# DG 18:2_22:4

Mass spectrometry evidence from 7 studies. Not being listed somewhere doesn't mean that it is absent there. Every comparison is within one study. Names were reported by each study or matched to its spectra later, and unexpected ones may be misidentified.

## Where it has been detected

• liver (Mus musculus) [3 studies]
• liver tumor (Mus musculus) [2 studies]
• A549 cells (Homo sapiens) [1 study]
• blood plasma (Mus musculus) [1 study]
• white adipose tissue (Myotis lucifugus) [1 study]

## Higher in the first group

• bone marrow-derived macrophages from male C57BL/6J mice; TLR9 ligand (48 h) vs untreated: quantified only in TLR9 (n=4)
• bone marrow-derived macrophages from C57BL/6J mice; TLR2 ligand (48 h) vs untreated: quantified only in WT TLR2 (n=4)